# Felis catus Acylglycerol kinase, mitochondrial (AGK) [A0ABI7YVQ5]

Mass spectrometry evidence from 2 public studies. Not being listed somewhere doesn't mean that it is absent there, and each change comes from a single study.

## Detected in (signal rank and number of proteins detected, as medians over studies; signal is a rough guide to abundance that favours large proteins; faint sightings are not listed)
* oocytes; rank 140 of 3200 (1 study)
* renal cortex; rank 1400 of 2600 (1 study)
* renal medulla; rank 1300 of 2400 (1 study)